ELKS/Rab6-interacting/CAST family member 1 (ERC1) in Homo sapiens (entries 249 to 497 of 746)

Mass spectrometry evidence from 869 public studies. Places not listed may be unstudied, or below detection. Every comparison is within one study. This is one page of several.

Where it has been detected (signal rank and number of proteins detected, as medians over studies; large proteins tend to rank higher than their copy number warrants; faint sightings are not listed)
- dental pulp stem cells	rank 1800 of 4400 (1 study)
- EBC-1 cells	rank 2000 of 5000 (2 studies, 1700 to 2300)
- AML cells	rank 2200 of 6200 (2 studies, 2000 to 2400)
- pancreatic cancer cell lines	rank 1700 of 3500 (1 study)
- Tig120 fibroblasts	rank 1600 of 3500 (1 study)
- astrocytes	rank 2100 of 5600 (1 study)
- cholangiocytes	rank 2400 of 7500 (1 study)
- HCT-15 cells	rank 2200 of 5900 (2 studies, 1600 to 2800)
- NBL-S cells	rank 1800 of 3900 (1 study)
- podocytes	rank 1500 of 2900 (1 study)
- SH-SY5Y cells	rank 2500 of 7500 (13 studies, middle half 1300 to 2700)
- HK-2 cells	rank 1900 of 4600 (2 studies, 1200 to 2600)
- Huh7 cells	rank 2500 of 7500 (8 studies, middle half 2000 to 3000)
- pancreatic duct-like organoids	rank 2000 of 5000 (2 studies, 1800 to 2200)
- HEK293A cells	rank 1900 of 4400 (1 study)
- myoblasts	rank 1700 of 3400 (1 study)
- embryonic stem cells	rank 2400 of 7200 (5 studies, 570 to 3200)
- temporal lobe	rank 1800 of 3800 (1 study)
- THP-1 macrophages (Homo sapiens with Vaccinia virus)	rank 2500 of 7200 (1 study)
- Huh1 cells	rank 2200 of 5900 (2 studies, 1400 to 3000)
- MKL-1 cells (Homo sapiens with Merkel cell polyomavirus)	rank 1800 of 3900 (1 study)
- astrocytes (Homo sapiens with Severe acute respiratory syndrome coronavirus 2)	rank 2200 of 5600 (1 study)
- CaOV3 cells	rank 2100 of 5000 (1 study)
- astrocytes (Homo sapiens with Human immunodeficiency virus 1 with Severe acute respiratory syndrome coronavirus 2)	rank 2200 of 5600 (1 study)
- AMO-1 cells	rank 1800 of 3900 (2 studies, 1400 to 2200)
- U251 cells	rank 2400 of 6600 (2 studies, 2200 to 2600)
- OVCAR-3 cells	rank 2700 of 8700 (2 studies, 2500 to 2900)
- iPSC-derived midbrain dopaminergic neurons	rank 2400 of 6800 (2 studies, 1400 to 3400)
- JeKo-1 cells	rank 2200 of 5500 (1 study)
- HCT116 cells	rank 2300 of 6000 (24 studies, middle half 1700 to 2900)
- T-ALL cells	rank 2500 of 7500 (1 study)
- myoblasts (Homo sapiens with Zika virus)	rank 1700 of 3300 (1 study)
- WPMY-1 cells	rank 1600 of 3100 (1 study)
- double-positive cells	rank 2200 of 5800 (1 study)
- iPSC-derived cardiac cells	rank 2500 of 6800 (1 study)
- skeletal muscle myotubes	rank 1700 of 3400 (2 studies, 1200 to 2200)
- PC-3 cells	rank 2600 of 7500 (5 studies, 2300 to 4900)
- SQ20B cells	rank 1700 of 3200 (1 study)
- melanoma	rank 2600 of 7400 (2 studies, 2300 to 2800)
- umbilical vein endothelial cells	rank 2200 of 5600 (4 studies, 1300 to 4400)
- MFM223 and MDA-MB-231 cells	rank 2500 of 6900 (1 study)
- left ventricle	rank 2200 of 5600 (4 studies, 1700 to 2900)
- cardiac endothelial cells	rank 2800 of 8400 (1 study)
- iPS cells	rank 2500 of 7100 (2 studies, 2500 to 2600)
- HBEC3-KT cells	rank 2000 of 4600 (1 study)
- colon submucosa/wall	rank 1700 of 3000 (1 study)
- pancreatic stellate cells	rank 2000 of 4200 (1 study)
- brainstem organoids	rank 1700 of 3000 (1 study)
- HFF-1 cells	rank 2100 of 4700 (4 studies, 1800 to 2600)
- HUVEC	rank 2400 of 6500 (5 studies, 1500 to 3600)
- Caco-2 cells (Homo sapiens with Severe acute respiratory syndrome coronavirus 2)	rank 2200 of 5200 (3 studies, 1600 to 2300)
- CD34+ hematopoietic stem/progenitor cells	rank 2500 of 7000 (1 study)
- coronary artery smooth muscle cells	rank 1800 of 3600 (2 studies)
- aortic endothelial cells	rank 2400 of 6100 (2 studies, 1700 to 3100)
- blood outgrowth endothelial cells	rank 2800 of 8300 (1 study)
- VCaP cells	rank 2600 of 7100 (1 study)
- Flp-In T-REx 293 cells	rank 2800 of 8300 (1 study)
- interventricular septum	rank 2300 of 5400 (1 study)
- trophectoderm-like cells	rank 2800 of 8600 (1 study)
- SK-MEL-2 cells	rank 2800 of 8000 (1 study)
- thoracic aorta	rank 2500 of 6800 (1 study)
- DLD-1 cells	rank 2500 of 6600 (5 studies, 1200 to 3700)
- HaCaT cells	rank 2300 of 5800 (5 studies, 1100 to 3100)
- skin fibroblasts	rank 2000 of 4300 (8 studies, middle half 1600 to 2400)
- stem cell-derived islets	rank 2100 of 4700 (1 study)
- pelvis bone marrow	rank 2300 of 5500 (1 study)
- N/TERT-1 keratinocytes	rank 2600 of 6900 (1 study)
- Huh7 cells (Homo sapiens with SARS coronavirus)	rank 2500 of 6500 (1 study)
- MCF-7 cells	rank 2600 of 7000 (16 studies, middle half 1700 to 4000)
- aortic smooth muscle cells	rank 2200 of 5300 (1 study)
- EA.hy926 cells	rank 2800 of 7900 (2 studies, 2500 to 3000)
- hepatocytes	rank 2200 of 5100 (3 studies, 1300 to 2400)
- MCF10A cells	rank 2500 of 6300 (7 studies, 1600 to 2800)
- H9 embryonic stem cells	rank 2100 of 4600 (1 study)
- SW480 cells	rank 2700 of 7400 (6 studies, 950 to 4700)
- adrenal gland	rank 2600 of 6900 (2 studies, 1500 to 3700)
- OECM-1 cells	rank 2600 of 6700 (1 study)
- induced pluripotent stem cells	rank 2800 of 7700 (15 studies, middle half 2100 to 3400)
- SU.86.86 cells	rank 2800 of 7900 (1 study)
- HEK293 cells	rank 2600 of 7000 (32 studies, middle half 2000 to 3500)
- brain microvascular endothelial cells	rank 2200 of 4900 (5 studies, 1600 to 2300)
- Huh7 cells (Homo sapiens with Severe acute respiratory syndrome coronavirus 2)	rank 2400 of 5900 (2 studies, 2200 to 2700)
- epidermis of skin equivalent	rank 1900 of 3700 (1 study)
- soleus muscle	rank 2400 of 5800 (1 study)
- SCC61 cells	rank 1800 of 3300 (1 study)
- teratoma	rank 1900 of 3400 (1 study)
- PEO1 cells	rank 2500 of 6300 (1 study)
- 22Rv1 cells	rank 2500 of 6000 (3 studies, 2100 to 4000)
- iPSC-derived microglia	rank 2600 of 6700 (2 studies, 2500 to 2800)
- OV81.2 cells	rank 2700 of 7200 (1 study)
- AGS cells	rank 2600 of 6400 (2 studies, 1100 to 4100)
- BLM cells	rank 2800 of 7700 (1 study)
- Calu-3 cells (Homo sapiens with Severe acute respiratory syndrome coronavirus 2)	rank 2800 of 7400 (3 studies, 850 to 4100)
- A431/CCKBR cells	rank 1900 of 3500 (1 study)
- kidney endothelial cells	rank 3000 of 8500 (1 study)
- cultured adipocytes	rank 2500 of 6000 (1 study)
- temporal artery	rank 2100 of 4200 (1 study)
- PeTa cells	rank 2000 of 3700 (1 study)
- substantia nigra	rank 2300 of 5000 (2 studies, 2000 to 2600)
- MM.1S cells	rank 2500 of 5900 (7 studies, 470 to 4000)
- SK-MEL-239 cells	rank 2200 of 4700 (1 study)
- liver endothelial cells	rank 3000 of 8400 (1 study)
- hESC-derived organoids	rank 2800 of 7200 (1 study)
- SK-MEL-147 cells	rank 2900 of 8000 (1 study)
- pancreatic islets	rank 2500 of 5800 (2 studies, 1900 to 3100)
- LNCaP cells	rank 2600 of 6300 (5 studies, 2600 to 5700)
- ovarian carcinoma	rank 2200 of 4400 (1 study)
- esophagus	rank 2600 of 5900 (2 studies, 2200 to 2900)
- SGBS preadipocytes	rank 1700 of 2600 (1 study)
- lung endothelial cells	rank 3100 of 8500 (1 study)
- RKO cells	rank 2800 of 7000 (5 studies, 1100 to 3100)
- NIH:OVCAR-3 cells	rank 2400 of 4900 (1 study)
- A375 cells	rank 2600 of 6100 (11 studies, middle half 1700 to 3000)
- HEK293T cells	rank 2600 of 6000 (28 studies, middle half 1800 to 3300)
- C-28/I2 cells	rank 2100 of 3800 (1 study)
- Capan-2 cells	rank 2400 of 4900 (1 study)
- adipose-derived stem cells	rank 1900 of 3100 (1 study)
- JSQ-3 cells	rank 1900 of 3300 (1 study)
- cytotrophoblast progenitor cells	rank 1800 of 2900 (1 study)
- induced hepatocytes	rank 2600 of 5900 (1 study)
- brown adipocytes	rank 1900 of 3100 (1 study)
- granulosa cells	rank 2500 of 5200 (2 studies, 2100 to 2800)
- KURAMOCHI cells	rank 2400 of 5100 (1 study)
- cerebral cortex	rank 2600 of 5600 (3 studies, 2100 to 2700)
- U1 cells (Homo sapiens with Human immunodeficiency virus 1)	rank 2800 of 6400 (1 study)
- A2780 cells	rank 2700 of 6100 (4 studies, 1400 to 3900)
- RD cells	rank 3100 of 7700 (2 studies, 2900 to 3200)
- BT-474 cells	rank 2700 of 5800 (4 studies, 980 to 3600)
- iPSC-derived astrocytes	rank 2900 of 6800 (4 studies, 2600 to 4100)
- stem cell-derived cardiomyocyte aggregates	rank 2200 of 4000 (1 study)
- NLF cells	rank 2100 of 3600 (1 study)
- DKFZ-BT66 cells	rank 2700 of 5700 (1 study)
- Panc 10.05 cells	rank 2600 of 5500 (1 study)
- LP-1 cells	rank 3200 of 8100 (1 study)
- naive pluripotent stem cells	rank 2300 of 4300 (1 study)
- 2102Ep cells	rank 2000 of 3200 (1 study)
- pheochromocytoma cells	rank 2100 of 3600 (1 study)
- SiHa cells (Homo sapiens with Human papillomavirus type 16)	rank 2200 of 3900 (1 study)
- temporal cortex	rank 2600 of 5300 (1 study)
- DKFZ-BT40 cells	rank 2700 of 5600 (1 study)
- PNT1A cells	rank 2600 of 5300 (1 study)
- HMEC-1 cells	rank 2100 of 3300 (1 study)
- DU145 cells	rank 2800 of 6200 (2 studies, 2400 to 3200)
- vertebra bone marrow	rank 2700 of 5400 (1 study)
- U-937 cells	rank 2800 of 6100 (4 studies, 840 to 3600)
- HAP1 cells	rank 3000 of 7100 (10 studies, middle half 1500 to 3600)
- VL-17A cells	rank 2800 of 6100 (1 study)
- HFF-1 cells (Homo sapiens with Monkeypox virus)	rank 2000 of 3000 (1 study)
- PL-21 cells	rank 2700 of 5700 (1 study)
- HMC3 cells	rank 3300 of 8100 (2 studies, 2700 to 3800)
- AsPC-1 cells	rank 3000 of 6700 (1 study)
- glomerulus	rank 2000 of 2900 (2 studies, 1200 to 2800)
- colorectal tumor	rank 3300 of 8000 (2 studies, 3100 to 3500)
- exocrine pancreas parenchyma	rank 2800 of 5900 (1 study)
- HEL92.1.7 cells	rank 2800 of 5800 (1 study)
- Expi293F cells	rank 2100 of 3400 (1 study)
- neural stem cells	rank 3400 of 8400 (2 studies, 3300 to 3400)
- mammary xenograft tumor (Homo sapiens with Mus musculus)	rank 3300 of 8100 (1 study)
- paraganglioma	rank 2200 of 3500 (1 study)
- brain endothelial cells	rank 3400 of 8500 (1 study)
- A431 cells	rank 3300 of 7900 (3 studies, 2700 to 5100)
- lung	rank 3100 of 7300 (4 studies, 2800 to 4400)
- RH36 cells	rank 2400 of 4300 (1 study)
- skin organoid epidermis	rank 3100 of 7100 (1 study)
- SK-HEP-1 cells	rank 2200 of 3600 (1 study)
- skull	rank 2600 of 5100 (1 study)
- RERF-LC-KJ cells	rank 2100 of 3300 (1 study)
- liver	rank 2600 of 4900 (11 studies, middle half 2300 to 3200)
- WaGa cells (Homo sapiens with Merkel cell polyomavirus)	rank 2400 of 4200 (1 study)
- cardiac fibroblasts	rank 2100 of 3200 (2 studies, 1600 to 2600)
- occipital artery	rank 2400 of 4200 (1 study)
- SET-2 cells	rank 2900 of 5900 (1 study)
- LM3 cells	rank 2700 of 5300 (1 study)
- JHOC-5 cells	rank 3100 of 6900 (2 studies, 2900 to 3300)
- kidney	rank 2400 of 4200 (4 studies, 1400 to 2800)
- MAST109 cells	rank 3500 of 8700 (1 study)
- LGG275 astrocytoma cells	rank 2800 of 5300 (1 study)
- monocyte-derived macrophages	rank 2900 of 5800 (3 studies, 2600 to 3300)
- SW1463 cells	rank 3500 of 8600 (1 study)
- internal thoracic artery endothelial cells	rank 2100 of 3000 (1 study)
- NCI-H1650 cells	rank 2200 of 3300 (1 study)
- entorhinal cortex	rank 2700 of 4800 (1 study)
- myocardium	rank 3000 of 6000 (1 study)
- pluripotent stem cells	rank 2900 of 5600 (1 study)
- pancreas	rank 3100 of 6400 (3 studies, 2900 to 4000)
- H226 cells	rank 2200 of 3100 (1 study)
- Merkel cell carcinoma xenograft tumor (Homo sapiens with Mus musculus)	rank 4000 of 11000 (1 study)
- olfactory mucosa	rank 2200 of 3300 (1 study)
- gastric cancer cell lines	rank 3300 of 7500 (1 study)
- IGROV1 cells	rank 2800 of 5200 (1 study)
- gingival fibroblasts (Homo sapiens with Human alphaherpesvirus 1)	rank 2800 of 5200 (1 study)
- KM12 cells	rank 2900 of 5500 (2 studies, 2000 to 3700)
- kidney organoids	rank 2400 of 3800 (2 studies, 2200 to 2700)
- oral squamous cell carcinoma	rank 2700 of 4600 (1 study)
- ME-1 cells	rank 3000 of 5800 (1 study)
- OCI-AML3 cells	rank 2800 of 5200 (2 studies, 2000 to 3700)
- pelvis	rank 2900 of 5400 (1 study)
- germinal vesicle oocytes	rank 3100 of 6000 (1 study)
- parietal cortex	rank 2400 of 3700 (1 study)
- HepG2 cells	rank 3300 of 6700 (16 studies, middle half 2700 to 3700)
- LNCaP AI cells	rank 3300 of 6700 (1 study)
- Panc-1 cells	rank 3200 of 6200 (6 studies, 1100 to 5200)
- A549-ACE2 cells (Homo sapiens with Severe acute respiratory syndrome coronavirus 2)	rank 3000 of 5700 (3 studies, 500 to 3600)
- Calu-3 cells	rank 3500 of 7400 (2 studies, 3000 to 3900)
- macrophages	rank 2500 of 3900 (1 study)
- SW620 cells	rank 3300 of 6800 (3 studies, 1200 to 3700)
- SK-N-BE(2) cells	rank 3300 of 6600 (2 studies, 3000 to 3500)
- ovarian tumor	rank 3500 of 7300 (3 studies, 2700 to 3600)
- ML-2 cells	rank 3100 of 5800 (1 study)
- PSN1 cells	rank 3900 of 8900 (1 study)
- kidney tubules	rank 2900 of 5000 (1 study)
- NCI-H2030 cells	rank 3300 of 6500 (2 studies, 2900 to 3700)
- iPSC-derived cardioids	rank 2800 of 4600 (1 study)
- cardiac organoids	rank 3000 of 5200 (2 studies, 2600 to 3400)
- SCC13 cells	rank 2700 of 4400 (1 study)
- UT-7 cells	rank 3200 of 5900 (1 study)
- NCI-H292 cells	rank 3200 of 6000 (1 study)
- 2-cell embryo	rank 3300 of 6100 (1 study)
- A549-ACE2 cells	rank 3200 of 5700 (3 studies, 560 to 3800)
- OVSAHO cells	rank 3000 of 5000 (1 study)
- LS174T cells	rank 3300 of 6000 (1 study)
- ES-2 cells	rank 3000 of 4800 (1 study)
- K562 cells	rank 3600 of 7100 (15 studies, middle half 2200 to 4200)
- Flp-In 293 cells	rank 3700 of 7700 (1 study)
- exocrine pancreas	rank 3500 of 6700 (1 study)
- primary hepatocytes	rank 3100 of 5400 (2 studies, 3000 to 3200)
- neural progenitor cells	rank 3700 of 7300 (3 studies, 2500 to 4300)
- colon mucosa	rank 2900 of 4600 (2 studies, 2500 to 3300)
- HPAC cells	rank 3400 of 6100 (1 study)
- iPSC-derived cardiomyocyte differentiation culture	rank 2900 of 4400 (1 study)
- EGI-1 cells	rank 3300 of 5800 (1 study)
- brainstem	rank 2800 of 4000 (1 study)
- T cells	rank 2800 of 4000 (1 study)
- SK-N-BE(2) cells (Homo sapiens with Human alphaherpesvirus 3)	rank 3300 of 5600 (1 study)
- HT-29 cells	rank 4000 of 8300 (4 studies, 550 to 4700)
- prostate cancer cells	rank 4000 of 8400 (2 studies)
- NCI-H1975 cells	rank 3900 of 7900 (1 study)
- H441 cells	rank 3900 of 7700 (2 studies, 3500 to 4300)
- breast tumor	rank 3300 of 5400 (2 studies, 2600 to 3900)
- limbal epithelial stem cells	rank 2900 of 4100 (1 study)
- carotid atherosclerotic plaque	rank 3000 of 4400 (1 study)
- iPSC-derived endothelial cells	rank 3700 of 6700 (1 study)
- T-REx-293 cells	rank 3800 of 7100 (2 studies, 3100 to 4400)
- OV231 cells	rank 3800 of 7200 (1 study)
- MOLT-4 cells	rank 3300 of 5600 (2 studies, 3300 to 3400)
- lung tumor	rank 3600 of 6600 (3 studies, 2300 to 4300)
- vertebra	rank 3400 of 5700 (1 study)
- KG-1a cells	rank 3500 of 6000 (1 study)
- A375R cells	rank 3400 of 5600 (1 study)